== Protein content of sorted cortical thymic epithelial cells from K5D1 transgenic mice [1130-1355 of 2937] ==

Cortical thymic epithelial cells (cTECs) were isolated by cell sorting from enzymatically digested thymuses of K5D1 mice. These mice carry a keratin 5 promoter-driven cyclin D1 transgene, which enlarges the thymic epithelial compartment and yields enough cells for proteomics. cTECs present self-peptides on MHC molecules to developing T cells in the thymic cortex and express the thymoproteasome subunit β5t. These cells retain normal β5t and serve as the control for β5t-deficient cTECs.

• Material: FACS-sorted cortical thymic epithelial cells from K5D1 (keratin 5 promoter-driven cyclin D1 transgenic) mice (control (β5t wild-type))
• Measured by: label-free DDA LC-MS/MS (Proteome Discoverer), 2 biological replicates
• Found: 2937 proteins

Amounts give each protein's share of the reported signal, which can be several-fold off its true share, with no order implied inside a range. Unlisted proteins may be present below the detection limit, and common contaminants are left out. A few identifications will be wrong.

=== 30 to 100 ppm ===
gene	name
4931406C07Rik	Ester hydrolase C11orf54 homolog
Abcd3	ATP-binding cassette sub-family D member 3
Acad11	Acyl-CoA dehydrogenase family member 11
Acot13	Acyl-coenzyme A thioesterase 13
Acot9	Acyl-coenzyme A thioesterase 9, mitochondrial
Acsl1	Long-chain-fatty-acid--CoA ligase 1
Actbl2	Beta-actin-like protein 2
Adk	Adenosine kinase
Adprh	ADP-ribosylhydrolase ARH1
Adsl	Adenylosuccinate lyase
Aimp2	Aminoacyl tRNA synthase complex-interacting multifunctional protein 2
Ak3	GTP:AMP phosphotransferase AK3, mitochondrial
Alox12e	Polyunsaturated fatty acid (12S)/(13S)-lipoxygenase, epidermal-type
Amacr	Alpha-methylacyl-CoA racemase
Anxa3	Annexin A3
Ap2s1	AP-2 complex subunit sigma
Ap3m1	AP-3 complex subunit mu-1
Apeh	Acylamino-acid-releasing enzyme
Apmap	Adipocyte plasma membrane-associated protein
Apobec3	DNA dC->dU-editing enzyme APOBEC-3
Appl1	DCC-interacting protein 13-alpha
Arhgef16	Rho guanine nucleotide exchange factor 16
Arl3	ADP-ribosylation factor-like protein 3
Arl8b	ADP-ribosylation factor-like protein 8B
Asah1	Acid ceramidase
Asl	Argininosuccinate lyase
Atp1b1	Sodium/potassium-transporting ATPase subunit beta-1
Atp6v1e1	V-type proton ATPase subunit E 1
Atp6v1h	V-type proton ATPase subunit H
Bckdha	2-oxoisovalerate dehydrogenase subunit alpha, mitochondrial
Bin1	Myc box-dependent-interacting protein 1
Blmh	Bleomycin hydrolase
Bst2	Bone marrow stromal antigen 2
Btf3	Transcription factor BTF3
Bzw1	eIF5-mimic protein 2
Camk2d	Calcium/calmodulin-dependent protein kinase type II subunit delta
Caprin1	Caprin-1
Casp3	Caspase-3
Cast	Calpastatin
Ccar2	Cell cycle and apoptosis regulator protein 2
Ccdc47	PAT complex subunit CCDC47
Cdc5l	Cell division cycle 5-like protein
Cenpv	Centromere protein V
Ces1c	Carboxylesterase 1C
Chchd3	MICOS complex subunit Mic19
Clpp	ATP-dependent Clp protease proteolytic subunit, mitochondrial
Cmpk2	UMP-CMP kinase 2, mitochondrial
Cnbp	CCHC-type zinc finger nucleic acid binding protein
Cnpy2	Protein canopy homolog 2
Copz2	Coatomer subunit zeta-2
Cpne1	Copine-1
Cpox	Oxygen-dependent coproporphyrinogen-III oxidase, mitochondrial
Creld2	Protein disulfide isomerase Creld2
Csad	Cysteine sulfinic acid decarboxylase
Cyc1	Cytochrome c1, heme protein, mitochondrial
Dazap1	DAZ-associated protein 1
Dbt	Lipoamide acyltransferase component of branched-chain alpha-keto acid dehydrogenase complex, mitochondrial
Dguok	Deoxyguanosine kinase, mitochondrial
Dnaja2	DnaJ homolog subfamily A member 2
Dnajb11	DnaJ homolog subfamily B member 11
Dnajc3	DnaJ homolog subfamily C member 3
Dpm1	Dolichol-phosphate mannosyltransferase subunit 1
Dpp3	Dipeptidyl peptidase 3
Dpysl3	Dihydropyrimidinase-related protein 3
Dtymk	Thymidylate kinase
Dync1i2	Cytoplasmic dynein 1 intermediate chain 2
Echdc1	Ethylmalonyl-CoA decarboxylase
Eefsec	Selenocysteine-specific elongation factor
Ehhadh	Peroxisomal bifunctional enzyme
Eif3h	Eukaryotic translation initiation factor 3 subunit H
Eif4e	Eukaryotic translation initiation factor 4E
Eif5	Eukaryotic translation initiation factor 5
Eloc	Elongin-C
Emc8	ER membrane protein complex subunit 8
Eml4	Echinoderm microtubule-associated protein-like 4
Ero1a	ERO1-like protein alpha
Fah	Fumarylacetoacetase
Fam98b	Protein FAM98B
Farp1	FERM, ARHGEF and pleckstrin domain-containing protein 1
Fis1	Mitochondrial fission 1 protein
Fkbp1a	Peptidyl-prolyl cis-trans isomerase FKBP1A
Fmo1	Flavin-containing monooxygenase 1
G3bp2	Ras GTPase-activating protein-binding protein 2
Gaa	Lysosomal alpha-glucosidase
Ganc	Neutral alpha-glucosidase C
Gfus	GDP-L-fucose synthase
Glyr1	Cytokine-like nuclear factor N-PAC
Gne	Bifunctional UDP-N-acetylglucosamine 2-epimerase/N-acetylmannosamine kinase
Gnpda2	Glucosamine-6-phosphate deaminase 2
Gsk3b	Glycogen synthase kinase-3 beta
Gyg1	Glycogenin-1
H2-DMa	Class II histocompatibility antigen, M alpha chain
H2-T23	H-2 class I histocompatibility antigen, D-37 alpha chain
Hgsnat	Heparan-alpha-glucosaminide N-acetyltransferase
Hint1	Adenosine 5'-monophosphoramidase HINT1
Hip1r	Huntingtin-interacting protein 1-related protein
Hk1	Hexokinase-1
Hnrnpdl	Heterogeneous nuclear ribonucleoprotein D-like
Hsd17b8	(3R)-3-hydroxyacyl-CoA dehydrogenase
Ifi35	Interferon-induced 35 kDa protein homolog
Ighm	Immunoglobulin heavy constant mu
Impdh2	Inosine-5'-monophosphate dehydrogenase 2
Ipo5	Importin-5
Irgm1	Immunity-related GTPase family M protein 1
Itih3	Inter-alpha-trypsin inhibitor heavy chain H3
Itm2b	Integral membrane protein 2B
Khsrp	Far upstream element-binding protein 2
Ktn1	Kinectin
Letm1	Mitochondrial proton/calcium exchanger protein
Lgals3bp	Galectin-3-binding protein
Llgl2	LLGL scribble cell polarity complex component 2
Lrrc1	Leucine-rich repeat-containing protein 1
Lsm2	U6 snRNA-associated Sm-like protein LSm2
Magoh	Protein mago nashi homolog
Map2k2	Dual specificity mitogen-activated protein kinase kinase 2
Marcks	Myristoylated alanine-rich C-kinase substrate
Mars1	Methionine--tRNA ligase, cytoplasmic
Mccc2	Methylcrotonoyl-CoA carboxylase beta chain, mitochondrial
Mcu	Calcium uniporter protein, mitochondrial
Metap1	Methionine aminopeptidase 1
Mtap	S-methyl-5'-thioadenosine phosphorylase
Mtrex	Exosome RNA helicase MTR4
Myg1	MYG1 exonuclease
Nap1l4	Nucleosome assembly protein 1-like 4
Ncbp1	Nuclear cap-binding protein subunit 1
Ncln	BOS complex subunit NCLN
Ndrg1	Protein NDRG1
Nectin1	Nectin-1
Nfkb2	Nuclear factor NF-kappa-B p100 subunit
Nit1	Deaminated glutathione amidase
Nme1	Nucleoside diphosphate kinase A
Nomo1	BOS complex subunit NOMO1
Nptn	Neuroplastin
Nras	GTPase NRas
Nudc	Nuclear migration protein nudC
Nudt5	ADP-sugar pyrophosphatase
Nup133	Nuclear pore complex protein Nup133
Nup155	Nuclear pore complex protein Nup155
Nup98	Nuclear pore complex protein Nup98-Nup96
Oasl2	2'-5'-oligoadenylate synthase-like protein 2
Opa1	Dynamin-like GTPase OPA1, mitochondrial
Osbp	Oxysterol-binding protein 1
Oxsr1	Serine/threonine-protein kinase OSR1
Pacsin2	Protein kinase C and casein kinase substrate in neurons protein 2
Pax1	Paired box protein Pax-1
Pccb	Propionyl-CoA carboxylase beta chain, mitochondrial
Pdcd10	Programmed cell death protein 10
Pdcd6	Programmed cell death protein 6
Pdha1	Pyruvate dehydrogenase E1 component subunit alpha, somatic form, mitochondrial
Pdlim7	PDZ and LIM domain protein 7
Pfn2	Profilin-2
Picalm	Phosphatidylinositol-binding clathrin assembly protein
Plrg1	Pleiotropic regulator 1
Pnp	Purine nucleoside phosphorylase
Polr2a	DNA-directed RNA polymerase II subunit RPB1
Polr2b	DNA-directed RNA polymerase II subunit RPB2
Ppic	Peptidyl-prolyl cis-trans isomerase C
Ppil1	Peptidyl-prolyl cis-trans isomerase-like 1
Ppp1cc	Serine/threonine-protein phosphatase PP1-gamma catalytic subunit
Prdx4	Peroxiredoxin-4
Prkci	Protein kinase C iota type
Prpf31	U4/U6 small nuclear ribonucleoprotein Prp31
Psmb8	Proteasome subunit beta type-8
Ptpn11	Tyrosine-protein phosphatase non-receptor type 11
Ptprf	Receptor-type tyrosine-protein phosphatase F
Rad21	Double-strand-break repair protein rad21 homolog
Rala	Ras-related protein Ral-A
Rap2b	Ras-related protein Rap-2b
Raver1	Ribonucleoprotein PTB-binding 1
Rbm3	RNA-binding protein 3
Rcc1	Regulator of chromosome condensation
Reps1	RalBP1-associated Eps domain-containing protein 1
Rer1	Protein RER1
Rhog	Rho-related GTP-binding protein RhoG
Rprd1b	Regulation of nuclear pre-mRNA domain-containing protein 1B
Rps20	Small ribosomal subunit protein uS10
Sar1a	Small COPII coat GTPase SAR1A
Sart3	Spliceosome associated factor 3, U4/U6 recycling protein
Sec62	Translocation protein SEC62
Septin10	Septin-10
Septin8	Septin-8
Serpina3k	Serine protease inhibitor A3K
Sf3a2	Splicing factor 3A subunit 2
Sfxn3	Sideroflexin-3
Sh3gl1	Endophilin-A2
Sh3glb1	Endophilin-B1
Shmt1	Serine hydroxymethyltransferase, cytosolic
Skic8	Superkiller complex protein 8
Slc25a1	Tricarboxylate transport protein, mitochondrial
Slc25a12	Electrogenic aspartate/glutamate antiporter SLC25A12, mitochondrial
Smc2	Structural maintenance of chromosomes protein 2
Snrpn	Small nuclear ribonucleoprotein-associated protein N
Snx27	Sorting nexin-27
Snx5	Sorting nexin-5
Son	Protein SON
Sppl2a	Signal peptide peptidase-like 2A
Sqstm1	Sequestosome-1
Src	Proto-oncogene tyrosine-protein kinase Src
Sri	Sorcin
Ssr1	Translocon-associated protein subunit alpha
Stag2	Cohesin subunit SA-2
Stat5b	Signal transducer and activator of transcription 5B
Stip1	Stress-induced-phosphoprotein 1
Surf4	Surfeit locus protein 4
Thbs1	Thrombospondin-1
Tmx3	Protein disulfide-isomerase TMX3
Tomm40	Mitochondrial import receptor subunit TOM40 homolog
Tor1aip1	Torsin-1A-interacting protein 1
Tp63	Tumor protein 63
Tpm4	Tropomyosin alpha-4 chain
Ubap2l	Ubiquitin-associated protein 2-like
Ube4b	Ubiquitin conjugation factor E4 B
Ubqln2	Ubiquilin-2
Ubr4	E3 ubiquitin-protein ligase UBR4
Ubtf	Nucleolar transcription factor 1
Uchl5	Ubiquitin carboxyl-terminal hydrolase isozyme L5
Uqcr10	Cytochrome b-c1 complex subunit 9
Usp7	Ubiquitin carboxyl-terminal hydrolase 7
Vamp3	Vesicle-associated membrane protein 3
Wbp2	WW domain-binding protein 2
Wdr5	WD repeat-containing protein 5
Xrcc5	X-ray repair cross-complementing protein 5
Znf207	BUB3-interacting and GLEBS motif-containing protein ZNF207
Znf22	Zinc finger protein 22
Znf326	DBIRD complex subunit ZNF326
Zw10	Centromere/kinetochore protein zw10 homolog